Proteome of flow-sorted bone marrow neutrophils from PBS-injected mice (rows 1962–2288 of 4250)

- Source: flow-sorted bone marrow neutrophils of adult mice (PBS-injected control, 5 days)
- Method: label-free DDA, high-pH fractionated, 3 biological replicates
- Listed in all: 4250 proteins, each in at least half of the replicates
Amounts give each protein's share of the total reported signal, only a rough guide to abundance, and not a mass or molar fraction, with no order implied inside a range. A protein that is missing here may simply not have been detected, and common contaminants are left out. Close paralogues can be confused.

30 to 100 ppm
Aatk; Abcd2; Acad11; Acat2; Aco1; Actc1/Acta2/Actg2; Actr10; Adrm1; Agpat2; Aimp2; Akt2; Aldh4a1; Antxr2; Anxa4; Ap2s1; Araf; Arglu1; Arhgap17; Arhgef7; Arl6ip6; Armt1; Ash2l.
Atad2b; Atp2b1; Atp2c1; Atp6v1f; Aup1; Babam1; Bax; Bid; Bltp3b; Brox; Bst1; Bud31; Caprin1; Cat; Ccdc12; Ccdc22; Ccdc93; Ccm2; Ccnk; Cdc73; Cdk9; Cdkn2aip.
Cep128; Cers2; Ces1c; Chchd3; Chst12; Chtop; Clptm1; Cmip; Cnot3; Cnpy3; Cntrl; Cpsf2; Cryzl1; Ctbs; Cul2; Cul4a; Ddi2; Ddt; Dennd3; Dennd4b; Dgkg; Dido1.
Dlg1; Dpf2; Dpm1; Ebp; Eci1; Eed; Efl1; Efr3a; Eif2b4; Eif2s3y; Eloa; Eloc; Elp1; Exosc10; Exosc7; Fam114a2; Fau; Fbxo22; Fip1l1; Fkbp8; Galm; Gas7.
Gatad2b; Glb1; Gmppa; Gnpat; Golga2; Gpcpd1; Gsk3a; Gtf2b; Hat1; Hdgfl2; Hmgcl; Hsph1; Htatip2; Htatsf1; Ifit1; Irf2bp2; Itch; Itgav; Itgb3; Kmt5a; Kpna1; Larp4b.
Lcmt1; Lemd2; Lilrb4a; Lima1; Lpgat1; Lrch3; Lrrfip2; Manf; Map3k5; Map4k4; Mcts1; Mesd; Mia3; Mms19; Mon2; Mpc2; Mroh1; Msh2; Mtch2; Mtm1; Mtmr9; Mycbp2.
Mydgf; Nadk2; Ncapg2; Ndc1; Ndrg1; Ndufa9; Ndufs2; Nipsnap3b; Nmi; Npepl1; Nsun2; Nt5c; Nt5e; Nup153; Nup54; Nup88; Nxn; Osbpl7; Pafah1b2; Paox; Papola; Parp10.
Pcif1; Pdcd4; Pdlim7; Pgm3; Pgrmc2; Phka2; Phospho1; Pi16; Pik3r4; Pip4k2c; Plekha2; Plekhf2; Plod3; Plpbp; Pml; Pmpca; Pmpcb; Pola1; Ppil4; Ppp1cc; Ppp1r3d; Ppp2r1b.
Ppp4r1; Prdx3; Prkab1; Prmt5; Prp4k; Prpsap1; Prrc1; Psap; Psmb9; Psmd10; Ptpn2; Ptpn9; Pura; Pycr3; Rab3gap2; Rad50; Rae1; Raf1; Ralgapb; Rassf5; Rbm10; Rbm12.
Rbm22; Rcor1; Rel; Rfc1; Rheb; Ric8a; Rsl1d1; Rtf1; Sar1a; Sbno1; Scamp1; Seh1l; Sel1l; Sema4d; Serpina1e; Slc12a6; Slc25a13; Slc39a11; Slc3a2; Slc44a2; Slco4c1; Smarca2.
Smndc1; Snf8; Snx9; Soat1; Sord; Sort1; Spag7; Spag9; Sptlc1; Srp14; Srpk2; Srpra; Srprb; Srsf10; Srsf11; Srsf4; Ssh2; Stam2; Strn3; Stx5; Tbc1d10c; Tbc1d13.
Tbc1d9b; Tbcel; Tcof1; Tfeb; Tial1; Timm23; Timm50; Tlr2; Tmed3; Tmem30a; Tmsb4x; Tnfaip8; Tollip; Tor1a; Tpd52l2; Tpp1; Trap1; Trappc12; Trim5; Trnt1; Tsc22d4; Tst.
Tubg1/Tubg2; Ube2i; Ubxn7; Unc119; Usp25; Vamp7; Vps16; Vps28; Vps45; Vrk3; Vti1b; Wdr37; Wdr48; Znfx1; Zw10.

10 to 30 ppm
Acot8; Acyp1; Ate1; Atox1; Atp6ap1; Atxn3; Carhsp1; Clic4; Cnot7; Cpsf7; Cyc1; Dgkh; Dnajc2; Dpysl2; Entpd1; Faf2; Fam107b; Frmd8; Gbp7; Gmfb; Gsk3b; Ints1; Kdm3b; Kif4; Mecp2; Memo1; Mff; Myl12a.
Naa50; Naga; Nudt5; Osbpl11; Osbpl2; Pcyox1l; Pdxk; Pitrm1; Polr2e; Rnaseh2b; Selenoh; Snx17; Stoml2; Strip1; Stx2; Trim33; Ube2q1; Upp1; Utp23; Vamp3.